## Fjoh_2402, RNA helicase in Flavobacterium johnsoniae

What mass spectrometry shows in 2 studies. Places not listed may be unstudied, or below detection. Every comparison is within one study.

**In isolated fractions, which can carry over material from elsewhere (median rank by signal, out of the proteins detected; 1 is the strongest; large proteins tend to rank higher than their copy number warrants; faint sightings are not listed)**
- cultured cells, membranes  no. 78 of 1700 (2 studies, 46 to 110)
- cultured cells, soluble fraction  no. 120 of 2400 (1 study)
- cultured cells, culture medium  no. 280 of 1200 (1 study)